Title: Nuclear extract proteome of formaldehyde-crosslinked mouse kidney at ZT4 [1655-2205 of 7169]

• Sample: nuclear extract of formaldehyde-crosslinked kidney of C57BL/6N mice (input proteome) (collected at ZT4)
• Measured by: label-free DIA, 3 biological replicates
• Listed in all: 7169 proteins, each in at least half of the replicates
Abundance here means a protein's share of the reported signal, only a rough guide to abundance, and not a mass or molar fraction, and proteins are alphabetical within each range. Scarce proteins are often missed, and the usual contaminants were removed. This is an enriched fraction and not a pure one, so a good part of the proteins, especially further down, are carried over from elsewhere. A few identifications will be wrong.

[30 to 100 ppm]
symbol	usual location
Aars1	cytoplasm and nucleus
Ablim1	cytoplasm and cytoskeleton
Acad12	
Acot12	cytoplasm and cytosol
Acp5	lysosome
Acss2	cytoplasm and cytosol
Acy1	cytoplasm
Afmid	cytoplasm and cytosol
Aftph	cytoplasm and perinuclear region
Agfg2	
Aimp2	cytoplasm and cytosol
Akap12	cytoplasm and cytoskeleton
Akr1c19	
Akt1s1	cytoplasm and cytosol
Aldh1a1	cytoplasm and cytosol
Amdhd1	
Ankfy1	cytoplasm and endosome membrane
Anks3	cell projection and cilium
Anks4b	cell projection and microvillus
Anxa1	nucleus and cytoplasm
Anxa11	cytoplasm and melanosome
Ap1g1	Golgi and cytoplasmic vesicle
Ap1m1	Golgi and cytoplasmic vesicle
Ap2s1	cell membrane and membrane
Ap3b1	cytoplasmic vesicle and clathrin-coated vesicle membrane
Apc2	cytoplasm and cytoskeleton
Api5	nucleus and cytoplasm
Aplp2	cell membrane and nucleus
Apoh	secreted
Aqp4	cell membrane and basolateral cell membrane
Arcn1	cytoplasm and Golgi
Arf4	Golgi and membrane
Arfgap1	cytoplasm and Golgi
Arhgef7	cell junction and focal adhesion
Armc1	cytoplasm and mitochondrion
Armc6	
Arpc1a	cytoplasm and cytoskeleton
Arpc1b	cytoplasm and cytoskeleton
Asph	endoplasmic reticulum and sarcoplasmic reticulum membrane
Aspn	secreted and extracellular space
Atad3a	mitochondrion
Atic	cytoplasm and cytosol
Atp2a2	endoplasmic reticulum and sarcoplasmic reticulum membrane
Atp5f1e	mitochondrion
Atp5mc2	mitochondrion
Atp5mk	mitochondrion
Atp6v1b1	apical cell membrane and basolateral cell membrane
Atxn2l	membrane and cytoplasm
Bag1	nucleus and cytoplasm
Bag2	
Bloc1s3	cytoplasm
Bloc1s5	
Bloc1s6	cytoplasm and membrane
Bola1	mitochondrion
Bsg	cell membrane and photoreceptor inner segment
Bud31	nucleus
C2cd2l	endoplasmic reticulum and cell membrane
C3	secreted and cell surface
Ca4	cell membrane
Ca5b	mitochondrion
Calml4	cell projection and microvillus
Camsap3	cytoplasm and cytoskeleton
Cask	nucleus and cytoplasm
Cav2	nucleus and cytoplasm
Cbx5	nucleus and chromosome
Cd38	membrane
Cdc42ep1	endomembrane system and cytoplasm
Cdk11b	
Cemip2	cell membrane
Cep350	cytoplasm and cytoskeleton
Cggbp1	nucleus
Cgref1	secreted
Chchd4	mitochondrion
Chmp1b1	cytoplasm and cytosol
Chordc1	
Chtop	nucleus and nucleolus
Ciao1	cytoplasm
Ciao2b	nucleus and cytoplasm
Clip1	cytoplasm and cytoskeleton
Cluh	cytoplasm and cytoplasmic granule
Clybl	mitochondrion
Cmpk2	mitochondrion
Cnn2	
Cntnap4	presynaptic cell membrane
Col1a2	secreted and extracellular space
Commd2	cytoplasm
Commd4	cytoplasm and nucleus
Copb2	cytoplasm and cytosol
Copg1	cytoplasm and cytosol
Cops4	cytoplasm and nucleus
Cops7b	cytoplasm and nucleus
Coq5	mitochondrion
Coro1a	cytoplasm and cytoskeleton
Coro1c	cell membrane and cell projection
Cox7b	mitochondrion
Cpm	cell membrane
Cpox	mitochondrion
Cr1l	membrane
Csde1	cytoplasm and stress granule
Cst3	secreted
Cstf1	nucleus
Ctbp2	nucleus and synapse
Custos	nucleus
Cyp2c69	
Cyp2d26	endoplasmic reticulum and microsome membrane
Dap	
Dap3	mitochondrion
Dbn1	cytoplasm and cell projection
Dcps	cytoplasm and nucleus
Dctn3	cytoplasm and cytoskeleton
Dctn6	cytoplasm and cytoskeleton
Dcxr	membrane and apical cell membrane
Ddi2	cytoplasm and cytosol
Ddx28	nucleus and mitochondrion
Decr2	peroxisome
Dguok	mitochondrion and cytoplasm
Dhdh	
Dhrs1	endoplasmic reticulum
Dhx15	nucleus and nucleolus
Diaph1	cell membrane and cell projection
Dlg4	cell membrane and postsynaptic density
Dnajc13	
Dnajc3	endoplasmic reticulum
Dpp4	secreted and cell membrane
Dtymk	
Dusp23	cytoplasm and cytosol
Eef1e1	cytoplasm and nucleus
Eif2ak2	cytoplasm and nucleus
Eif2b2	cytoplasm and cytosol
Eif2s1	cytoplasm and stress granule
Eif2s3x	cytoplasm and cytosol
Eif3d	cytoplasm
Eif3e	cytoplasm and nucleus
Eif4a3	nucleus and cytoplasm
Eif4g1	cytoplasm and nucleus
Eif4g2	
Eif5b	cytoplasm
Elp1	cytoplasm and nucleus
Emc1	endoplasmic reticulum
Emc3	endoplasmic reticulum
Emc8	endoplasmic reticulum
Emx1	nucleus
Enah	cytoplasm and cytoskeleton
Epb41l2	cytoplasm and cytoskeleton
Epb41l5	cytoplasm and cell junction
Ephx1	microsome membrane and endoplasmic reticulum
Eps15	cytoplasm and cell membrane
Eps8	cytoplasm and cell cortex
Erbin	cell junction and hemidesmosome
Ergic1	endoplasmic reticulum and Golgi
Ergic3	endoplasmic reticulum and Golgi
Erlin2	endoplasmic reticulum
Erp29	endoplasmic reticulum and melanosome
Etf1	cytoplasm
Exosc4	cytoplasm and nucleus
F12	secreted
F2	
FAM120A	cytoplasm and cell membrane
Fam136a	
Fam98c	
Fan1	nucleus
Farp1	cell membrane and synapse
Fblim1	cell junction and focal adhesion
Fermt2	cytoplasm and cell cortex
Fkbp2	endoplasmic reticulum
Flad1	cytoplasm
Flot2	cell membrane and membrane
Fxr1	cytoplasm and cytoplasmic ribonucleoprotein granule
G6pc1	endoplasmic reticulum
Gak	cytoplasm and perinuclear region
Galk2	
Gamt	cell projection and microvillus
Gar1	nucleus and nucleolus
Gfm1	mitochondrion
Gga1	Golgi and endosome membrane
Ggact	
Gipc1	cytoplasm and membrane
Git2	
Glyr1	nucleus and chromosome
Gmfb	
Gmpr2	
Gnas	cell membrane
Gng11	cell membrane
Golga4	cytoplasm and Golgi
Gpc4	cell membrane and secreted
Gps2	nucleus and mitochondrion
Grb2	nucleus and cytoplasm
Gripap1	early endosome membrane and recycling endosome membrane
Gsr	mitochondrion and cytoplasm
Gss	
Gyg1	cytoplasm and nucleus
H2-D1	membrane
H2-Q10	membrane
H3-5	nucleus and chromosome
Hcfc1	nucleus and cytoplasm
Hdac1	nucleus
Hdhd3	
Hebp1	cytoplasm
Hemk2	nucleus
Hexb	lysosome and cytoplasmic vesicle
Hint3	cytoplasm and nucleus
Hnf1a	nucleus
Hnf1b	nucleus
Hnf4a	nucleus
Homer1	cytoplasm and postsynaptic density
Hook3	cytoplasm and cytoskeleton
Hrg	secreted
Hs1bp3	
Htatsf1	nucleus and chromosome
Huwe1	cytoplasm and nucleus
Iars2	mitochondrion
Ift20	Golgi and cytoplasm
Ift22	cell projection and cilium
Ilkap	cytoplasm
Inip	nucleus
Irf2bp2	cytoplasm and nucleus
Itih1	secreted
Itih2	secreted
Itih4	secreted
Itpr1	endoplasmic reticulum and cytoplasmic vesicle
Kcmf1	cytoplasm and late endosome
Kif5b	cytoplasm and cytoskeleton
Klc2	cytoplasm and cytoskeleton
Kpna6	cytoplasm
Kras	cell membrane and endomembrane system
Ktn1	endoplasmic reticulum
Lama5	secreted and extracellular space
Lamtor4	lysosome
Leo1	nucleus
Lin7a	cell membrane and basolateral cell membrane
Lmtk2	membrane
Lpl	cell membrane and secreted
Lrba	cell membrane and endoplasmic reticulum
Lrrc47	
Luc7l	
Luc7l3	nucleus
Ly6c1	cell membrane
Macf1	cytoplasm and cytoskeleton
Macrod1	nucleus
Magix	
Map2k1	cytoplasm and cytoskeleton
Mars1	cytoplasm and cytosol
Mat2a	
Mat2b	
Mbd2	nucleus and chromosome
Mbnl2	nucleus and cytoplasm
Mcam	membrane
Mcat	mitochondrion
Mcrip2	cytoplasm and stress granule
Mcts1	cytoplasm
Med8	nucleus
Mfge8	membrane and secreted
Mgll	cytoplasm and cytosol
Mia3	endoplasmic reticulum
Mlycd	cytoplasm and mitochondrion
Mob1b	cytoplasm and nucleus
Mogs	endoplasmic reticulum
Mpc2	mitochondrion
Mpp7	membrane and lateral cell membrane
Mprip	cytoplasm and cytoskeleton
Mrpl1	mitochondrion
Mrpl13	mitochondrion
Mrpl3	mitochondrion
Mrpl33	mitochondrion
Mrpl4	mitochondrion
Mrpl46	mitochondrion
Mrpl48	mitochondrion
Mrpl54	mitochondrion
Mrpl57	mitochondrion
Mrps17	mitochondrion
Mrps18b	mitochondrion
Mrps2	mitochondrion
Mrps23	mitochondrion
Mrps27	cytoplasm and mitochondrion
Mrps33	mitochondrion
Msrb1	cytoplasm and nucleus
Mta2	nucleus
Mtarc2	mitochondrion and peroxisome
Mtco1	mitochondrion
Muc1	apical cell membrane and cell membrane
Mug1	secreted
Mug2	secreted
Mup18/Mup6/Mup11	secreted
Mup2	secreted
Myef2	nucleus
Myh2	cytoplasm and myofibril
Myl6b	
Myo1d	cytoplasm and perikaryon
Naa38	cytoplasm and nucleus
Naa50	cytoplasm and nucleus
Nans	cytoplasm
Nat2	cytoplasm
Nat8f2	membrane
Ndrg2	cytoplasm and perinuclear region
Ndrg3	
Ndufaf3	nucleus and mitochondrion
Ndufaf5	mitochondrion
Ndufaf7	mitochondrion
Nebl	cytoplasm
Nedd4	cytoplasm and nucleus
Nelfa	nucleus
Nes	
Neu1	lysosome and cell membrane
Nme3	mitochondrion and cytoplasm
Nolc1	nucleus and nucleolus
Nomo1	endoplasmic reticulum
Nop53	nucleus and nucleolus
Npepl1	
Npepps	cytoplasm and cytosol
Nploc4	cytoplasm and cytosol
Npm3	nucleus and nucleolus
Nptn	cell membrane and postsynaptic density
Nqo1	cytoplasm and cytosol
Ntn4	secreted and extracellular space
Nucb2	cytoplasm and perikaryon
Nudt12	cytoplasm and peroxisome
Nudt4	cytoplasm
Nudt7	peroxisome
Nup153	nucleus and nuclear pore complex
Nup155	nucleus and nuclear pore complex
Nup37	chromosome and centromere
Nup58	nucleus and nuclear pore complex
Obp1a	secreted
Ogdhl	
Osbpl9	late endosome membrane and Golgi
Oxnad1	
P33monox	cytoplasm
Pabpc4	
Pafah1b1	cytoplasm and cytoskeleton
Palm	cell membrane and cell projection
Pals1	Golgi and cell membrane
Pard6b	cytoplasm and cell membrane
Pax8	nucleus
Pcdh1	
Pcna	nucleus
Pcnp	nucleus
Pcsk5	secreted and endomembrane system
Pdcd5	
Pdia5	endoplasmic reticulum
Pdk2	mitochondrion
Pdxdc1	
Pdxk	cytoplasm and cytosol
Pea15	cytoplasm
Pfkl	cytoplasm
Pfkm	cytoplasm and cell projection
Pgam5	mitochondrion
Pgpep1	cytoplasm
Phf3	
Phgdh	
Phpt1	cytoplasm
Pin4	nucleus and nucleolus
Pitrm1	mitochondrion
Plekhg3	cytoplasm and cytoskeleton
Plrg1	nucleus
Pmm2	cytoplasm
Pnp	cytoplasm
Polr2f	nucleus and nucleolus
Polr2h	nucleus and nucleolus
Polr2i	nucleus and nucleolus
Polr2j	nucleus
Pon2	membrane
Ppa1	cytoplasm
Ppie	nucleus
Ppm1f	
Ppp1r12c	cytoplasm and cytoskeleton
Ppp1r1a	
Ppp1r21	early endosome
Ppp1r9b	cytoplasm and cytoskeleton
Ppp2r2a	
Ppp3r1	cytoplasm and cytosol
Ppp4r2	cytoplasm and cytoskeleton
Ppp6r3	cytoplasm and nucleus
Prpf19	nucleus and nucleoplasm
Prpf38b	nucleus
Prpf4	nucleus
Prps1	
Psma7	cytoplasm and nucleus
Psmf1	cytoplasm and endoplasmic reticulum
Ptges2	Golgi and nucleus
Ptk2	cell junction and focal adhesion
Ptp4a2	cell membrane and early endosome
Ptpa	cytoplasm and nucleus
Ptpn11	cytoplasm
Ptprk	membrane
Pzp	secreted
Q5EBG8	
R3hcc1l	
Rab11fip3	recycling endosome membrane and cytoplasm
Rab21	endoplasmic reticulum and Golgi
Rab2a	endoplasmic reticulum and melanosome
Rab3ip	cytoplasm and nucleus
Rab4b	cell membrane and early endosome membrane
Rabif	
Rai14	cytoplasm and cytoskeleton
Ralb	cell membrane and midbody
Ranbp2	nucleus and nuclear pore complex
Rangap1	cytoplasm and nucleus
Rap1b	cell membrane and cytoplasm
Rars1	cytoplasm and cytosol
Raver1	nucleus and cytoplasm
Rbm17	nucleus
Rbm4b	nucleus and nucleolus
Rbmxl1	nucleus
Rbp4	secreted
Rcc1	nucleus and chromosome
Reep5	endoplasmic reticulum and sarcoplasmic reticulum membrane
Reps1	membrane and clathrin-coated pit
Rfk	cytoplasm
Rimoc1	cytoplasm and cytosol
Ring1	nucleus
Ripk1	cytoplasm and cell membrane
Rnf114	cytoplasm and nucleus
Rnpep	secreted
Rpl28	cytoplasm
Rpl35	cytoplasm
Rpl35a	cytoplasm
Rras2	cell membrane and Golgi
Rtkn2	
Rufy3	cytoplasm and endomembrane system
S100a16	nucleus and nucleolus
Safb2	cytoplasm and nucleus
Sap18	nucleus and cytoplasm
Sap30bp	nucleus
Scamp3	membrane
Scly	cytoplasm and cytosol
Sco2	mitochondrion
Scrib	cell membrane and cell junction
Sdhaf2	mitochondrion
Sec23b	cytoplasmic vesicle and copii-coated vesicle membrane
Sec24c	
Sec61b	endoplasmic reticulum
Sel1l	endoplasmic reticulum
Selenot	endoplasmic reticulum
Sephs1	cell membrane and nucleus
Septin8	cytoplasm and cytoskeleton
Serpina1b	secreted
Serpinb6	cytoplasm
Serpinf2	secreted
Setdb1	nucleus and chromosome
Sfrp1	secreted
Sgk2	cytoplasm and nucleus
Sgta	cytoplasm and nucleus
Sh3bgrl3	cytoplasm and cytosol
Sh3gl1	cytoplasm and early endosome membrane
Sh3glb1	cytoplasm and Golgi
Sh3glb2	cytoplasm
Sirt2	nucleus and cytoplasm
Slc12a3	cell membrane and apical cell membrane
Slc25a1	mitochondrion
Slc25a10	mitochondrion
Slc3a2	apical cell membrane and cell membrane
Slc5a2	apical cell membrane
Slmap	cell membrane and sarcolemma
Smap	
Smarcd2	nucleus
Sms	
Snap29	cytoplasm and Golgi
Snrnp200	nucleus
Snw1	nucleus
Snx18	endomembrane system and endosome membrane
Snx7	early endosome membrane
Spag9	cytoplasm and perinuclear region
Spcs2	endoplasmic reticulum
Spta1	cytoplasm and cytoskeleton
Sptb	cytoplasm and cytoskeleton
Srsf4	nucleus
Ssrp1	nucleus and chromosome
Stag1	nucleus and chromosome
Stard10	cell projection and cilium
Stat1	cytoplasm and nucleus
Stx3	membrane and photoreceptor inner segment
Sub1	nucleus
Sult1a1	cytoplasm
Sumo1	nucleus and cytoplasm
Syf2	nucleus
Syne2	nucleus and sarcoplasmic reticulum membrane
Synj2bp	mitochondrion and cytoplasm
Synpo	cytoplasm and cytoskeleton
Taldo1	nucleus and cytoplasm
Tbca	cytoplasm and cytoskeleton
Tbcel	cytoplasm and cytoskeleton
Tcf7l2	nucleus and pml body
Tcn2	secreted
Tcof1	nucleus and nucleolus
Tes	cytoplasm and cell junction
Tha1	
Thoc7	cytoplasm and nucleus
Timm50	mitochondrion
Tiprl	cytoplasm
Tjp2	cell junction and adherens junction
Tma7	
Tmem11	mitochondrion
Tmem201	nucleus
Tmx3	endoplasmic reticulum
Tmx4	nucleus and endoplasmic reticulum
Tnfaip8	cytoplasm
Tnks1bp1	nucleus and cytoplasm
Tom1	cytoplasm and endosome membrane
Tom1l2	
Tomm20	mitochondrion
Top1	nucleus and nucleolus
Tpk1	
Tra2a	nucleus
Trim28	nucleus
Trim6	cytoplasm
Trip10	cytoplasm and cytoskeleton
Trip6	cytoplasm and cytoskeleton
Trpv4	cell membrane and apical cell membrane
Ttc36	
Ttc9c	
Ttll12	cytoplasm and midbody
Txlna	
Txnrd2	mitochondrion
U2surp	nucleus
Uap1l1	
Ube2g1	
Ube2h	
Ube2k	cytoplasm
Ube2m	
Ube2v1	nucleus
Uchl1	cytoplasm and endoplasmic reticulum
Uchl5	cytoplasm and nucleus
Ufc1	
Uggt1	endoplasmic reticulum
Umod	secreted and apical cell membrane
Unc119b	cell projection and cilium
Usp10	cytoplasm and nucleus
Usp2	cytoplasm and perinuclear region
Usp5	cytoplasm and stress granule
Utrn	
Vamp3	early endosome membrane and recycling endosome membrane
Vbp1	cytoplasm and nucleus
Vdac3	mitochondrion and membrane
Vps26a	cytoplasm and endosome membrane
Vrk1	nucleus and cytoplasm
Wdr13	nucleus
Wdr5	nucleus
Xpo1	cytoplasm and nucleus
Yars1	cytoplasm and nucleus
Ybx3	cytoplasm and nucleus
Ykt6	cytoplasm and cytosol
Ythdf2	cytoplasm and cytosol
Yy1	nucleus and cytoplasm
Zbtb20	nucleus
Zc3h15	cytoplasm and nucleus
Zc3h4	chromosome
Zdhhc5	cell membrane
Zfp185	
Zfpl1	Golgi
Znf22	nucleus
Zzef1	